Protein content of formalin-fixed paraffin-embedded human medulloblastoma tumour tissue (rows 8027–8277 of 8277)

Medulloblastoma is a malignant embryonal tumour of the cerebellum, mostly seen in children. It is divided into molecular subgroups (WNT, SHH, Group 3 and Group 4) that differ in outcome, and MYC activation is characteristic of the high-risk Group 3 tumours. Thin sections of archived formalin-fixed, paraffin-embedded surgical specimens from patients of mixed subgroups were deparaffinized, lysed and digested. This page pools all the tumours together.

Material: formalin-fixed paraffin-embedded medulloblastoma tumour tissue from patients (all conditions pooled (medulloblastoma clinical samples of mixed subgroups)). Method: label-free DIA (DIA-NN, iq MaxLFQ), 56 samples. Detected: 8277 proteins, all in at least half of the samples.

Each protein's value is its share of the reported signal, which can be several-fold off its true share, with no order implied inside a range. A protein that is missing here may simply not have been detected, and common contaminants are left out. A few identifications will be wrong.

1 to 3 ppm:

| gene name | description |
| --- | --- |
| ACAP3 | Arf-GAP with coiled-coil, ANK repeat and PH domain-containing protein 3 |
| ADAP1 | Arf-GAP with dual PH domain-containing protein 1 |
| ADCY2 | Adenylate cyclase type 2 |
| ADCY3 | Adenylate cyclase type 3 |
| ADCY9 | Adenylate cyclase type 9 |
| AFF1 | AF4/FMR2 family member 1 |
| AKTIP | AKT-interacting protein |
| ALKBH2 | DNA oxidative demethylase ALKBH2 |
| ANKRD39 | Ankyrin repeat domain-containing protein 39 |
| ANLN | Anillin |
| AP4B1 | AP-4 complex subunit beta-1 |
| AP5B1 | AP-5 complex subunit beta-1 |
| APBB2 | Amyloid beta precursor protein binding family B member 2 |
| AQP1 | Aquaporin-1 |
| ARHGEF10 | Rho guanine nucleotide exchange factor 10 |
| ARSG | Arylsulfatase G |
| ASB1 | Ankyrin repeat and SOCS box protein 1 |
| ASH1L | Histone-lysine N-methyltransferase ASH1L |
| ATF6 | Cyclic AMP-dependent transcription factor ATF-6 alpha |
| ATG101 | Autophagy-related protein 101 |
| ATG4C | Cysteine protease ATG4C |
| ATR | Serine/threonine-protein kinase ATR |
| B3GALNT2 | UDP-GalNAc:beta-1,3-N-acetylgalactosaminyltransferase 2 |
| B3GAT1 | Galactosylgalactosylxylosylprotein 3-beta-glucuronosyltransferase 1 |
| BET1L | BET1-like protein |
| BTBD9 | BTB/POZ domain-containing protein 9 |
| C1orf216 | UPF0500 protein C1orf216 |
| C2CD2 | C2 domain-containing protein 2 |
| C3orf38 | Uncharacterized protein C3orf38 |
| CDCA7L | Cell division cycle-associated 7-like protein |
| CDH13 | Cadherin-13 |
| CDH18 | Cadherin-18 |
| CDK5R1 | Cyclin-dependent kinase 5 activator 1 |
| CDK5RAP1 | Mitochondrial tRNA methylthiotransferase CDK5RAP1 |
| CENPK | Centromere protein K |
| CENPP | Centromere protein P |
| CEP104 | Centrosomal protein of 104 kDa |
| CFHR2/CFHR1 | Complement factor H-related protein 2 |
| CLMN | Calmin |
| CSF1R | Macrophage colony-stimulating factor 1 receptor |
| CTBS | Di-N-acetylchitobiase |
| CTNNAL1 | Alpha-catulin |
| DAAM2 | Disheveled-associated activator of morphogenesis 2 |
| DIXDC1 | Dixin |
| DMAC2 | Distal membrane-arm assembly complex protein 2 |
| DOK3 | Docking protein 3 |
| DOLPP1 | Dolichyldiphosphatase 1 |
| DTX1 | E3 ubiquitin-protein ligase DTX1 |
| DTX3L | E3 ubiquitin-protein ligase DTX3L |
| DUSP14 | Dual specificity protein phosphatase 14 |
| EDRF1 | Erythroid differentiation-related factor 1 |
| EEF1AKMT4 | EEF1A lysine methyltransferase 4 |
| ENPP1 | Ectonucleotide pyrophosphatase/phosphodiesterase family member 1 |
| ENTPD6 | Ectonucleoside triphosphate diphosphohydrolase 6 |
| ETNK1 | Ethanolamine kinase 1 |
| FAM110B | Protein FAM110B |
| FAM131B | Protein FAM131B |
| FAM219B | Protein FAM219B |
| FAM3A | Protein FAM3A |
| FANCA | Fanconi anemia group A protein |
| FANCF | Fanconi anemia group F protein |
| FBXW8 | F-box/WD repeat-containing protein 8 |
| FNDC3B | Fibronectin type III domain-containing protein 3B |
| FYB1 | FYN-binding protein 1 |
| GAREM1 | GRB2-associated and regulator of MAPK protein 1 |
| GARNL3 | GTPase-activating Rap/Ran-GAP domain-like protein 3 |
| GFRA2 | GDNF family receptor alpha-2 |
| GLT8D2 | Glycosyltransferase 8 domain-containing protein 2 |
| GNPTAB | N-acetylglucosamine-1-phosphotransferase subunits alpha/beta |
| GPAT4 | Glycerol-3-phosphate acyltransferase 4 |
| GPATCH2L | G patch domain-containing protein 2-like |
| GREB1 | Protein GREB1 |
| GXYLT1 | Glucoside xylosyltransferase 1 |
| GYG2 | Glycogenin-2 |
| GZF1 | GDNF-inducible zinc finger protein 1 |
| HAPLN3 | Hyaluronan and proteoglycan link protein 3 |
| HDX | Highly divergent homeobox |
| HIVEP1 | Zinc finger protein 40 |
| HTR1A | 5-hydroxytryptamine receptor 1A |
| ICE1 | Little elongation complex subunit 1 |
| ICE2 | Little elongation complex subunit 2 |
| IFIT3 | Interferon-induced protein with tetratricopeptide repeats 3 |
| IFT57 | Intraflagellar transport protein 57 homolog |
| IGHV3-38-3 | Probable non-functional immunoglobulin heavy variable 3-38-3 |
| IGHV3-72 | Immunoglobulin heavy variable 3-72 |
| IL4I1 | L-amino-acid oxidase |
| IQGAP3 | Ras GTPase-activating-like protein IQGAP3 |
| ITGAL | Integrin alpha-L |
| ITM2A | Integral membrane protein 2A |
| KCNQ2 | Potassium voltage-gated channel subfamily KQT member 2 |
| KIF23 | Kinesin-like protein KIF23 |
| KLF13 | Krueppel-like factor 13 |
| KLHL20 | Kelch-like protein 20 |
| LCAT | Phosphatidylcholine-sterol acyltransferase |
| LOXL2 | Lysyl oxidase homolog 2 |
| LRRC24 | Leucine-rich repeat-containing protein 24 |
| LRRC75A | Leucine-rich repeat-containing protein 75A |
| LRRC8D | Volume-regulated anion channel subunit LRRC8D |
| LY6G6F | Lymphocyte antigen 6 complex locus protein G6f |
| MAP3K6 | Mitogen-activated protein kinase kinase kinase 6 |
| MAP6D1 | MAP6 domain-containing protein 1 |
| MAPKAPK5 | MAP kinase-activated protein kinase 5 |
| MAST2 | Microtubule-associated serine/threonine-protein kinase 2 |
| MERTK | Tyrosine-protein kinase Mer |
| MFSD1 | Lysosomal dipeptide transporter MFSD1 |
| MID1IP1 | Mid1-interacting protein 1 |
| MIGA1 | Mitoguardin 1 |
| MOSPD3 | Motile sperm domain-containing protein 3 |
| MPIG6B | Megakaryocyte and platelet inhibitory receptor G6b |
| MTERF3 | Transcription termination factor 3, mitochondrial |
| MTFP1 | Mitochondrial fission process protein 1 |
| MTMR10 | Myotubularin-related protein 10 |
| MUS81 | Structure-specific endonuclease subunit MUS81 |
| MYORG | Myogenesis-regulating glycosidase |
| NAA80 | N-alpha-acetyltransferase 80 |
| NEDD4 | E3 ubiquitin-protein ligase NEDD4 |
| NGEF | Ephexin-1 |
| NKAPL/NKAP | NKAP-like protein |
| NR3C1 | Glucocorticoid receptor |
| OSBPL6 | Oxysterol-binding protein-related protein 6 |
| P2RX7 | P2X purinoceptor 7 |
| PARP9 | Protein mono-ADP-ribosyltransferase PARP9 |
| PCDH7 | Protocadherin-7 |
| PEX13 | Peroxisomal membrane protein PEX13 |
| PHLDA1 | Pleckstrin homology-like domain family A member 1 |
| PHLDA3 | Pleckstrin homology-like domain family A member 3 |
| PKD2 | Polycystin-2 |
| PKP2 | Plakophilin-2 |
| PLCB2 | 1-phosphatidylinositol 4,5-bisphosphate phosphodiesterase beta-2 |
| PLEKHA3 | Pleckstrin homology domain-containing family A member 3 |
| PLEKHA4 | Pleckstrin homology domain-containing family A member 4 |
| PLEKHG4 | Puratrophin-1 |
| PMM1 | Phosphomannomutase 1 |
| POC5 | Centrosomal protein POC5 |
| PPFIBP2 | Liprin-beta-2 |
| PPP1R26 | Protein phosphatase 1 regulatory subunit 26 |
| PROSER1 | Proline and serine-rich protein 1 |
| PSRC1 | Proline/serine-rich coiled-coil protein 1 |
| PTN | Pleiotrophin |
| PTPMT1 | Phosphatidylglycerophosphatase and protein-tyrosine phosphatase 1 |
| PTPN21 | Tyrosine-protein phosphatase non-receptor type 21 |
| RAB29 | Ras-related protein Rab-7L1 |
| RAB33A | Ras-related protein Rab-33A |
| RAPGEF6 | Rap guanine nucleotide exchange factor 6 |
| RAPGEFL1 | Rap guanine nucleotide exchange factor-like 1 |
| RBM41 | RNA-binding protein 41 |
| RCBTB2 | RCC1 and BTB domain-containing protein 2 |
| RIT1 | GTP-binding protein Rit1 |
| RMDN2 | Regulator of microtubule dynamics protein 2 |
| RMI1 | RecQ-mediated genome instability protein 1 |
| RNASE6 | Ribonuclease K6 |
| RND2 | Rho-related GTP-binding protein RhoN |
| RPAP2 | Putative RNA polymerase II subunit B1 CTD phosphatase RPAP2 |
| RUSC2 | AP-4 complex accessory subunit RUSC2 |
| SEC61G | Protein transport protein Sec61 subunit gamma |
| SESN1 | Sestrin-1 |
| SETBP1 | SET-binding protein |
| SETD5 | Histone-lysine N-methyltransferase SETD5 |
| SGCB | Beta-sarcoglycan |
| SGSM3 | Small G protein signaling modulator 3 |
| SH3BP5L | SH3 domain-binding protein 5-like |
| SHROOM3 | Protein Shroom3 |
| SIGLEC1 | Sialoadhesin |
| SLC25A27 | Mitochondrial uncoupling protein 4 |
| SLC35C2 | Solute carrier family 35 member C2 |
| SMYD4 | Protein-lysine N-methyltransferase SMYD4 |
| SNX32 | Sorting nexin-32 |
| SPATA2L | Spermatogenesis-associated protein 2-like protein |
| SSBP4 | Single-stranded DNA-binding protein 4 |
| SSTR2 | Somatostatin receptor type 2 |
| STX11 | Syntaxin-11 |
| SVOP | Synaptic vesicle 2-related protein |
| TBC1D20 | TBC1 domain family member 20 |
| TBCCD1 | TBCC domain-containing protein 1 |
| TCHP | Trichoplein keratin filament-binding protein |
| TDRD7 | Tudor domain-containing protein 7 |
| TERF1 | Telomeric repeat-binding factor 1 |
| TESK1 | Dual specificity testis-specific protein kinase 1 |
| TGFB2 | Transforming growth factor beta-2 proprotein |
| TGFBR1 | TGF-beta receptor type-1 |
| TIGD1 | Tigger transposable element-derived protein 1 |
| TIGD5 | Tigger transposable element-derived protein 5 |
| TIPIN | TIMELESS-interacting protein |
| TMEM145 | Transmembrane protein 145 |
| TMEM59 | Transmembrane protein 59 |
| TNIP1 | TNFAIP3-interacting protein 1 |
| TNKS | Poly [ADP-ribose] polymerase tankyrase-1 |
| TOPORS | E3 ubiquitin-protein ligase Topors |
| TRAF3IP1 | TRAF3-interacting protein 1 |
| TRAF7 | E3 ubiquitin-protein ligase TRAF7 |
| TRAK1 | Trafficking kinesin-binding protein 1 |
| TRIM11 | E3 ubiquitin-protein ligase TRIM11 |
| TRIT1 | tRNA dimethylallyltransferase |
| TRMT61B | tRNA (adenine(58)-N(1))-methyltransferase, mitochondrial |
| TSHZ3 | Teashirt homolog 3 |
| TSKU | Tsukushi |
| TSNARE1 | t-SNARE domain-containing protein 1 |
| TTC14 | Tetratricopeptide repeat protein 14 |
| TTC33 | Tetratricopeptide repeat protein 33 |
| UBE3D | E3 ubiquitin-protein ligase E3D |
| UBL3 | Ubiquitin-like protein 3 |
| UFSP1 | Ufm1-specific protease 1 |
| UGCG | Ceramide glucosyltransferase |
| UGGT2 | UDP-glucose:glycoprotein glucosyltransferase 2 |
| ULK2 | Serine/threonine-protein kinase ULK2 |
| VCPKMT | Protein N-lysine methyltransferase METTL21D |
| VPS13B | Intermembrane lipid transfer protein VPS13B |
| WSCD1 | Sialate:O-sulfotransferase 1 |
| ZBED3 | Zinc finger BED domain-containing protein 3 |
| ZBTB47 | Zinc finger and BTB domain-containing protein 47 |
| ZBTB9 | Zinc finger and BTB domain-containing protein 9 |
| ZC3H3 | Zinc finger CCCH domain-containing protein 3 |
| ZCCHC24 | Zinc finger CCHC domain-containing protein 24 |
| ZDHHC8 | Palmitoyltransferase ZDHHC8 |
| ZFAND6 | AN1-type zinc finger protein 6 |
| ZFP14 | Zinc finger protein 14 homolog |
| ZNF101 | Zinc finger protein 101 |
| ZNF121 | Zinc finger protein 121 |
| ZNF160 | Zinc finger protein 160 |
| ZNF197 | Zinc finger protein 197 |
| ZNF264 | Zinc finger protein 264 |
| ZNF276 | Zinc finger protein 276 |
| ZNF281 | Zinc finger protein 281 |
| ZNF286B/ZNF286A | Putative zinc finger protein 286B |
| ZNF324 | Zinc finger protein 324A |
| ZNF337 | Zinc finger protein 337 |
| ZNF417/ZNF587 | Zinc finger protein 417 |
| ZNF419 | Zinc finger protein 419 |
| ZNF436 | Zinc finger protein 436 |
| ZNF483 | Zinc finger protein 483 |
| ZNF507 | Zinc finger protein 507 |
| ZNF521 | Zinc finger protein 521 |
| ZNF566 | Zinc finger protein 566 |
| ZNF597 | Zinc finger protein 597 |
| ZNF606 | Zinc finger protein 606 |
| ZNF625 | Zinc finger protein 625 |
| ZNF628 | Zinc finger protein 628 |
| ZNF639 | Zinc finger protein 639 |
| ZNF649 | Zinc finger protein 649 |
| ZNF653 | Zinc finger protein 653 |
| ZNF670 | Zinc finger protein 670 |
| ZNF689 | Zinc finger protein 689 |
| ZNF71 | Endothelial zinc finger protein induced by tumor necrosis factor alpha |
| ZNF784 | Zinc finger protein 784 |
| ZNF805 | Zinc finger protein 805 |
| ZNF835 | Zinc finger protein 835 |
| ZNF852 | Zinc finger protein 852 |
| ZNHIT6 | Box C/D snoRNA protein 1 |

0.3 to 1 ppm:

| gene | protein name |
| --- | --- |
| CCDC28A | Coiled-coil domain-containing protein 28A |
| OPA3 | Optic atrophy 3 protein |
| SPATA2 | Spermatogenesis-associated protein 2 |